Pseudomonas putida PP_5311 – Signal transduction protein

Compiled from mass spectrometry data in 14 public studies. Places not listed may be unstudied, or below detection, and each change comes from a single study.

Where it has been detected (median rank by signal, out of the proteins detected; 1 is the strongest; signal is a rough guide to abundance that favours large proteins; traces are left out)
- cultured cells: no. 760 of 2000 (14 studies, middle half 620 to 960)

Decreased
- Pseudomonas putida KT2440 CRISPRi strains engineered for isoprenol production | CRISPRi PP_0368+PP_0751+PP_0813 vs control strain | 1.8× (n=3)
- genome-reduced Pseudomonas putida KT2440 SEM1.4 cells grown on acetate minimal medium | acetate-evolved clone vs parental strain, both grown in 100 mM acetate | 2.7× (n=4)
- genome-reduced Pseudomonas putida KT2440 SEM1.4 cells grown on acetate minimal medium | gacA E197K and fabB L77P double mutant vs parental strain, both grown in 100 mM acetate | 2.1× (n=4)